**Orai3 (Protein orai-3), Mus musculus**

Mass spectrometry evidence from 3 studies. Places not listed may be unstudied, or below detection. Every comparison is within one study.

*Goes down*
Myc knockout vs control, in splenic follicular B cells from mice, sorted and activated in culture with anti-IgM and IL-4 for 24 h: 5.5x (n=3)
anti-CD40 (40 h) vs naive, in B cells purified from lymph nodes of adult C57BL/6 mice: quantified only in naive (n=3)
anti-IgM (40 h) vs naive, in B cells purified from lymph nodes of adult C57BL/6 mice: quantified only in naive (n=3)
anti-IgM + anti-CD40 (40 h) vs naive, in B cells purified from lymph nodes of adult C57BL/6 mice: quantified only in naive (n=3)
bleomycin-induced fibrosis at day 28 vs healthy day 0, in lung tissue of mice: 2.2x (n=4)

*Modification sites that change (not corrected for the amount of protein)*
T197 O-GalNAc glycosylation (Q6P8G8): Galnt3 knockout vs wild type, in submandibular gland of six-month-old female mice: 1.6x lower (n=2)